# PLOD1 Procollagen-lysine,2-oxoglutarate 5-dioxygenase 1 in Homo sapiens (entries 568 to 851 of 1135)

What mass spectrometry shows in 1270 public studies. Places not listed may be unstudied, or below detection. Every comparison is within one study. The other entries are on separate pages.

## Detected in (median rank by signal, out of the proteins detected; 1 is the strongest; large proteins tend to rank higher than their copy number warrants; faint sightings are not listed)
MDA-MB-415 cells; #2100 of 4000 (1 study)
Hs 766T cells; #1700 of 2700 (1 study)
CFPAC-1 cells; #1600 of 2300 (1 study)
A549-ACE2 cells (Homo sapiens with Severe acute respiratory syndrome-related coronavirus); #2500 of 5700 (1 study)
DLD-1 cells; #2100 of 4200 (8 studies, middle half 1700 to 2300)
iPSC-derived cardiomyocyte differentiation culture; #2200 of 4400 (1 study)
JHOC-5 cells; #2700 of 6900 (2 studies, 2200 to 3200)
iPSC-derived neuronal cells; #2900 of 7600 (1 study)
epithelium overlying fibroblastic foci; #1700 of 2500 (1 study)
skin organoid epidermis; #2800 of 7100 (1 study)
monocytes (Homo sapiens with Zika virus); #1800 of 2800 (1 study)
mature monocyte-derived dendritic cells (Homo sapiens with human herpesvirus 1); #2100 of 3800 (1 study)
T47D cells; #2400 of 5200 (4 studies, 910 to 2800)
SW48 cells; #2000 of 3400 (1 study)
AGS cells; #2500 of 5300 (3 studies, 1700 to 2700)
lymphoma cell lines; #3300 of 9100 (1 study)
CaOV3 cells; #2400 of 5000 (1 study)
RMG-1 cells; #1700 of 2500 (1 study)
epithelial cells; #1800 of 2900 (1 study)
monocyte-derived mature dendritic cells; #2200 of 3900 (1 study)
stem cell-derived islets; #2400 of 4700 (1 study)
AML blasts; #2700 of 5800 (2 studies, 2200 to 3100)
Huh7 xenograft tumor (Homo sapiens with Mus musculus); #2300 of 4400 (1 study)
MEG-01 cells; #3000 of 7300 (2 studies, 2600 to 3400)
telencephalic organoids; #2700 of 5900 (1 study)
NALM-6 cells; #3200 of 8100 (1 study)
OCI-AML5 cells; #2700 of 5900 (1 study)
mitral valve; #1900 of 3000 (1 study)
Huh-7 Lunet cells; #1800 of 2700 (1 study)
THP-1 cells (Homo sapiens with Mycobacterium marinum); #2000 of 3100 (1 study)
pluripotent stem cells; #2700 of 5600 (1 study)
U1 cells (Homo sapiens with Human immunodeficiency virus 1); #2900 of 6400 (1 study)
occipital artery; #2300 of 4200 (1 study)
OCI-AML2 cells; #2600 of 5200 (2 studies, 2600 to 2700)
low-grade serous ovarian carcinoma cell lines; #2700 of 5500 (1 study)
MNT-1 cells; #2800 of 5800 (2 studies, 2200 to 3300)
HEK293A cells; #2400 of 4400 (1 study)
ME-1 cells; #2800 of 5800 (1 study)
JSQ-3 cells; #2100 of 3300 (1 study)
SQ20B cells; #2100 of 3200 (1 study)
A431/CCKBR cells; #2200 of 3500 (1 study)
exocrine pancreas parenchyma; #2900 of 5900 (1 study)
mature monocyte-derived dendritic cells (Homo sapiens with human herpesvirus 2); #2300 of 3800 (1 study)
monocyte-derived mature dendritic cells (Homo sapiens with Human alphaherpesvirus 2); #2300 of 3900 (1 study)
left ventricle; #2900 of 6200 (3 studies, 2400 to 3300)
pelvis; #2800 of 5400 (1 study)
patient-derived tumoroids; #3100 of 6600 (1 study)
SW480 and SW620 cells; #2300 of 3700 (1 study)
Capan-2 cells; #2700 of 4900 (1 study)
monocytes; #2200 of 3400 (2 studies, 1700 to 2700)
SiHa cells (Homo sapiens with Human papillomavirus type 16); #2400 of 3900 (1 study)
OCI-AML3 cells; #2800 of 5200 (2 studies, 2700 to 2900)
HPAF-II cells; #2700 of 4900 (1 study)
ACHN cells; #2300 of 3400 (1 study)
skull; #2500 of 4200 (2 studies, 2200 to 2800)
OE19 cells; #2200 of 3200 (1 study)
H460 cells; #2700 of 4800 (2 studies, 2000 to 3400)
intermediate monocytes; #2500 of 4100 (1 study)
SW620 cells; #3200 of 6800 (3 studies, 2600 to 3900)
SIG-M5 cells; #3000 of 5800 (1 study)
pancreatic cancer cell lines; #2300 of 3500 (1 study)
KCNR cells; #3700 of 8700 (1 study)
MM.1S cells; #3000 of 5900 (3 studies, 1800 to 4900)
kidney tubulointerstitium; #3300 of 6800 (1 study)
hepatocytes; #2900 of 5200 (2 studies, 2400 to 3400)
leukemic stem/progenitor cells; #3500 of 7800 (1 study)
vertebra; #3000 of 5700 (1 study)
COR-L24 cells; #3700 of 8500 (1 study)
kidney; #2700 of 4500 (3 studies, 1500 to 3300)
liver; #2800 of 4900 (13 studies, middle half 2300 to 3000)
Huh1 cells; #3100 of 5900 (2 studies, 2300 to 3900)
peripheral blood AML blasts; #3000 of 5500 (1 study)
hepatocyte spheroids; #2500 of 3700 (1 study)
MCF7 and T47D cells; #3500 of 7400 (1 study)
HCT-15 cells; #3100 of 5900 (2 studies, 2400 to 3900)
BeWo b30 cells; #2600 of 4000 (1 study)
Mast97 cells; #3900 of 8700 (1 study)
T-ALL cells; #3600 of 7500 (1 study)
2-cell embryo; #3300 of 6100 (1 study)
interventricular septum; #3100 of 5400 (1 study)
colon mucosa; #3000 of 4900 (1 study)
iPSC-derived dopaminergic neurons; #4000 of 8800 (1 study)
blastocyst; #3300 of 5800 (1 study)
kidney tubules; #3100 of 5000 (1 study)
blood neutrophils; #3100 of 5000 (1 study)
CD4+ T cells; #3900 of 7700 (1 study)
VCaP cells; #3500 of 6300 (2 studies, 3100 to 4000)
MUTZ-3 cells; #2900 of 4200 (1 study)
CD34+ hematopoietic stem/progenitor cells; #3800 of 7000 (1 study)
transplanted colon organoids; #3700 of 6700 (1 study)
myocardium; #3500 of 6000 (1 study)
exocrine pancreas; #3500 of 5800 (2 studies, 3100 to 4000)
brain; #3700 of 6300 (1 study)
NCI-H292 cells; #3600 of 6000 (1 study)
LGG275 astrocytoma cells; #3500 of 5300 (1 study)
MAST109 cells; #4500 of 8700 (1 study)
RC-K8 cells; #4300 of 7800 (1 study)
HEL cells; #3600 of 5500 (1 study)
pancreatic islets; #3700 of 5800 (2 studies, 2800 to 4600)
Jurkat cells; #4300 of 7700 (5 studies, 3200 to 5500)
neutrophils; #3500 of 5000 (1 study)
SEM cells; #4400 of 8100 (1 study)
left atrium; #3600 of 5300 (1 study)
A549-hACE2 cells; #4000 of 6700 (1 study)
colon goblet cells; #4100 of 6800 (1 study)
A549-hACE2 cells (Homo sapiens with Severe acute respiratory syndrome coronavirus 2); #4100 of 6700 (1 study)
right atrium; #3600 of 5200 (2 studies, 3500 to 3700)
bone marrow plasma cells; #4000 of 5900 (1 study)
double-positive cells; #4000 of 5800 (1 study)
peripheral blood mononuclear cells; #4300 of 6300 (3 studies, 3200 to 4300)
mammary xenograft tumor (Homo sapiens with Mus musculus); #5500 of 8300 (1 study)
mobilized peripheral blood CD34+ cells; #5700 of 8300 (1 study)

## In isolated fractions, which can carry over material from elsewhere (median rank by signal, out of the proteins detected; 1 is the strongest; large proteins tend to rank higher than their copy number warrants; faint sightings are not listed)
H3255 cells, culture medium; #17 of 840 (1 study)
HCC4011 cells, culture medium; #18 of 850 (1 study)
colorectal cancer organoids, culture medium; #52 of 3700 (1 study)
hTERT-RPE1 cells, culture medium; #21 of 540 (1 study)
SUIT-2 cells, culture medium; #44 of 1900 (1 study)
KM12L4a cells, culture medium; #78 of 2700 (1 study)
LNCaP cells, extracellular vesicles; #94 of 3800 (1 study)
HCT116 cells, culture medium; #92 of 2400 (2 studies, 85 to 100)
stem cells from human exfoliated deciduous teeth, culture medium; #88 of 2100 (1 study)
A431 cells, culture medium; #66 of 1100 (1 study)
cancer-associated fibroblasts, culture medium; #95 of 2300 (2 studies, 83 to 110)
RKO cells, culture medium; #94 of 2200 (1 study)
PC-3 cells, membranes; #140 of 4600 (1 study)
adipose-derived stem cells, culture medium; #54 of 700 (1 study)
MIA PaCa-2 cells, culture medium; #110 of 2500 (3 studies, 40 to 190)
IGR37 cells, insoluble secretome fraction; #45 of 420 (1 study)
H1975 cells, culture medium; #67 of 920 (2 studies, 11 to 120)
HCC4006 cells, culture medium; #65 of 850 (1 study)
DiFi cells, extracellular nanoparticles; #82 of 1300 (1 study)
LN-308 cells, culture medium; #75 of 1100 (1 study)
mesenchymal stromal cells, extracellular vesicles; #110 of 2200 (1 study)
SW1573 cells, culture medium; #76 of 970 (1 study)
HBEC34-KT cells, culture medium; #170 of 5000 (1 study)
T98G cells, culture medium; #55 of 450 (1 study)
fibroblasts, organelles; #210 of 6700 (1 study)
HUVEC, culture medium; #150 of 3100 (1 study)
LN-18 cells, culture medium; #62 of 510 (1 study)
lung cancer cell lines, culture medium; #180 of 4100 (1 study)
WI-26 fibroblasts, culture medium; #120 of 2000 (1 study)
breast fibroblasts, extracellular vesicles; #94 of 1100 (1 study)
engineered vascular tissue, ECM-enriched extract (guanidine); #250 of 7800 (1 study)
LN-229 cells, culture medium; #39 of 200 (1 study)
HaCaT cells, culture medium; #94 of 1100 (1 study)
dental pulp stem cells, culture medium; #140 of 2300 (1 study)
MDA-MB-231 cells, culture medium; #150 of 2700 (3 studies, 66 to 160)
iPSC-derived astrocytes, culture medium; #160 of 3100 (1 study)
fibroblasts, organelles (Homo sapiens with Murine respirovirus); #230 of 6700 (1 study)
adipocytes, culture medium; #120 of 1600 (1 study)
endometrial stromal cells, culture medium; #74 of 620 (1 study)
U251 cells, culture medium; #43 of 200 (1 study)
HEK293T cells, SEC61b-positive ER membrane vesicles; #130 of 1700 (1 study)
HNSCC cell lines, culture medium; #170 of 3000 (1 study)
AsPC-1 cells, culture medium; #120 of 1300 (1 study)
OMM2.5 cells, extracellular vesicles; #130 of 1600 (1 study)
COLO 205 cells, culture medium; #150 of 2200 (1 study)
H522 cells, culture medium; #120 of 1300 (1 study)
brain microvascular endothelial cells, extracellular vesicles; #130 of 1500 (3 studies, 82 to 250)
cardiac progenitor cells, extracellular vesicles; #100 of 960 (2 studies, 49 to 160)
bone marrow mesenchymal stromal cells, culture medium; #150 of 1900 (1 study)
pancreatic cancer cell lines, culture medium; #190 of 2900 (2 studies, 180 to 190)
adipose-derived mesenchymal stromal cells, culture medium; #100 of 870 (4 studies, 54 to 260)
H2228 cells, culture medium; #130 of 1300 (1 study)
Caco-2 cells, culture medium; #160 of 2200 (1 study)
pancreatic ductal adenocarcinoma cells, secretome; #200 of 3100 (1 study)
engineered vascular tissue, soluble extract; #330 of 8100 (1 study)
HS-5 cells, culture medium; #160 of 1900 (1 study)
IMR-90 cells, culture medium; #61 of 270 (1 study)
PANC-1 cells, culture medium; #150 of 1600 (3 studies, 12 to 160)
amniotic mesenchymal stem cells, culture medium; #120 of 970 (1 study)
ASC52telo cells, extracellular vesicles; #230 of 3700 (1 study)
glioblastoma cells, mitochondria-associated membranes; #330 of 7500 (1 study)
U2OS cells, mitochondria; #170 of 2100 (1 study)
PC-3 cells, extracellular vesicles; #230 of 3600 (1 study)
mesenchymal stem cells, culture medium; #120 of 950 (1 study)
bone marrow mesenchymal stem cells, culture medium; #110 of 760 (2 studies, 82 to 130)
keratinocytes, culture medium; #150 of 1400 (2 studies, 44 to 250)
dermal fibroblasts, culture medium; #160 of 1500 (2 studies, 130 to 180)
fibroblasts, culture medium; #92 of 510 (2 studies, 89 to 94)
HEK293T cells, REEP5-positive ER membrane vesicles; #260 of 3700 (1 study)
fibroblasts, nucleus; #350 of 6600 (1 study)
HEK293T cells, culture medium; #170 of 1600 (1 study)
LoVo cells, culture medium; #200 of 2100 (1 study)
fibroblasts, nucleus (Homo sapiens with Murine respirovirus); #360 of 6600 (1 study)
fibroblasts, mitochondria; #220 of 2300 (1 study)
HPDE H6c7 cells, culture medium; #100 of 510 (1 study)
H1703 cells, culture medium; #150 of 1100 (1 study)
SH-SY5Y cells, cell surface; #220 of 2300 (1 study)
MCF-7 cells, extracellular vesicles; #210 of 2000 (2 studies, 200 to 220)
amniotic fluid, extracellular vesicles; #270 of 3400 (3 studies, 200 to 420)
trophectoderm stem cells, cell surface; #150 of 1000 (1 study)
HCT116 cells, extracellular vesicles; #210 of 1800 (1 study)
blood vessel organoids, secretome; #110 of 510 (1 study)
salivary pellicle, 3-min pellicle; #100 of 440 (1 study)
cerebral organoids, extracellular vesicles; #170 of 1300 (1 study)
MIHA cells, extracellular vesicles; #220 of 1800 (1 study)
SW480 cells, culture medium; #320 of 3700 (2 studies, 240 to 400)
colorectal cancer cell lines, culture medium; #350 of 4100 (1 study)
H1650 cells, culture medium; #150 of 730 (1 study)
seminal plasma, extracellular vesicles; #150 of 720 (1 study)
K562 cells, mitochondria; #320 of 3100 (1 study)
A549 cells, culture medium; #310 of 2900 (2 studies, 150 to 460)
MDA-MB-468 cells, culture medium; #310 of 2400 (1 study)
iPSC-derived cardiac fibroblast matrix, decellularized extracellular matrix; #480 of 5700 (1 study)
glioma cells, extracellular vesicles; #200 of 980 (1 study)
LoVo cells, extracellular vesicles; #290 of 2000 (1 study)
LS1034 cells, culture medium; #500 of 5700 (1 study)
HEK293 cells, culture medium; #290 of 1900 (2 studies, 99 to 490)
pancreatic stellate cells, culture medium; #310 of 2100 (1 study)
SH-SY5Y cells, extracellular neuromelanin-like granules; #300 of 1900 (1 study)
HT-29 cells, culture medium; #330 of 2200 (1 study)
MHCC97L cells, extracellular vesicles; #270 of 1500 (1 study)
breast cancer cell lines, culture medium; #270 of 1500 (1 study)
MDA-MB-231 cells, extracellular vesicles; #310 of 1800 (2 studies, 140 to 470)
MHCCLM3 cells, extracellular vesicles; #280 of 1500 (1 study)
HepG2 cells, mitochondria; #300 of 1700 (1 study)
amniotic epithelial cells, culture medium; #220 of 890 (1 study)
metastatic melanoma tissue, extracellular vesicles; #580 of 6000 (1 study)
cerebrospinal fluid, extracellular vesicles; #270 of 1300 (1 study)
glioblastoma cells, culture medium; #370 of 2300 (2 studies, 260 to 480)
K562 cells, mitochondria soluble fraction; #360 of 2200 (1 study)
BJ fibroblasts, protein aggregates; #300 of 1500 (1 study)
myotubes, culture medium; #390 of 2500 (1 study)
RL95-2 cells, extracellular vesicles; #300 of 1400 (1 study)
COLO 205 cells, extracellular vesicles; #360 of 2100 (1 study)
PNT2 cells, membranes; #440 of 3000 (1 study)
HEK293 cells, mitochondria; #470 of 3400 (5 studies, 280 to 810)
foreskin fibroblasts, cytoplasm; #620 of 5900 (1 study)
HEK293F cells, microsomes; #480 of 3500 (1 study)
IMR-90 cells, lysosomes; #310 of 1300 (1 study)
brain microvascular endothelial cells, extracellular vesicles (Homo sapiens with Escherichia coli); #300 of 1200 (1 study)
HT-29 cells, extracellular vesicles; #420 of 2300 (1 study)
trophectoderm stem cells, nanovesicles; #400 of 2100 (1 study)
IMR-90 cells, soluble fraction; #750 of 7100 (1 study)
NCI-H358 cells in decellularized lung scaffold, extracellular matrix extract (Homo sapiens with Rattus norvegicus); #490 of 3000 (1 study)
kidney organoids, cellular fraction; #590 of 4100 (1 study)
adipocytes, mitochondria; #410 of 2000 (1 study)
cancer-associated myofibroblasts, culture medium; #300 of 1000 (1 study)
endothelial cells, extracellular vesicles; #310 of 1100 (1 study)
LAPC-4 cells, extracellular vesicles; #700 of 5600 (1 study)
HCT116 cells, cytoplasm; #500 of 2700 (1 study)
HCT116 cells, membranes; #610 of 3800 (1 study)
AGS cells, extracellular vesicles; #380 of 1400 (1 study)
PANC-1 cells, extracellular vesicles; #510 of 2500 (1 study)
fibroblasts, mitochondria-enriched membranes; #560 of 3100 (1 study)
cerebrospinal fluid, bead-enriched fraction; #370 of 1300 (1 study)
AGS cells, extracellular vesicles (Homo sapiens with Helicobacter pylori); #420 of 1600 (1 study)
HUVEC, extracellular matrix deposit; #440 of 1700 (1 study)
AC16 cells, extracellular vesicles; #480 of 2000 (1 study)
trophectoderm stem cells, extracellular vesicles; #520 of 2300 (1 study)
SW480 cells, extracellular vesicles; #490 of 2000 (1 study)
bronchial epithelial cells, mucus; #710 of 4000 (1 study)
N/TERT keratinocytes, cell surface; #600 of 2800 (1 study)
BxPC-3 cells, culture medium; #580 of 2600 (1 study)
HPDE cells, culture medium; #510 of 2000 (1 study)
IMR-90 cells, insoluble fraction; #1000 of 7300 (1 study)
virions (Human betaherpesvirus 5 with Homo sapiens); #560 of 2300 (2 studies, 500 to 630)
HEK293T cells, microsomes; #960 of 6400 (1 study)
nasal epithelial cells, mucus; #760 of 4000 (1 study)
vascular smooth muscle cells, extracellular vesicles; #590 of 2300 (2 studies, 150 to 1000)
HEK293T cells, extracellular vesicles; #570 of 2100 (3 studies, 530 to 1200)
BEAS-2B cells, nucleus; #750 of 3600 (1 study)
NCCIT cells, membranes; #730 of 3400 (1 study)
A549 cells, early endosomes (Homo sapiens with Influenza A virus); #1100 of 7400 (1 study)
K562 cells, mitochondria insoluble fraction; #670 of 2700 (1 study)
HEK293T cells, lysosomes; #670 of 2600 (1 study)
MIA PaCa-2 cells, membranes; #640 of 2300 (1 study)
3D bone model, culture medium; #640 of 2300 (1 study)
HCT116 cells, nucleus; #830 of 3500 (2 studies, 580 to 1100)
Expi293F cells, extracellular vesicles; #770 of 2900 (1 study)
kidney organoids, extracellular matrix; #860 of 3500 (1 study)
HAP1 cells, mitochondria; #760 of 2700 (1 study)
umbilical vein endothelial cells, mitochondria; #780 of 2900 (1 study)
U2OS cells, mitochondrial membranes; #880 of 3600 (1 study)
A549 cells, late endosomes (Homo sapiens with Influenza A virus); #1300 of 7200 (1 study)
Huh7 cells, cytoplasm; #1100 of 5700 (1 study)
iPSC-derived astrocytes, extracellular vesicles (Homo sapiens with JC polyomavirus); #920 of 3600 (1 study)
NLF cells, plasma membrane; #1000 of 4300 (1 study)
RPE1 cells, chromatin; #1100 of 4600 (1 study)
HEK293 cells, polysome fractions 9-10; #860 of 2900 (1 study)
SK-N-BE(2)-C cells, plasma membrane; #1200 of 4900 (1 study)
SH-SY5Y cells, plasma membrane; #1100 of 4600 (1 study)
NBL-S cells, plasma membrane; #1200 of 4800 (1 study)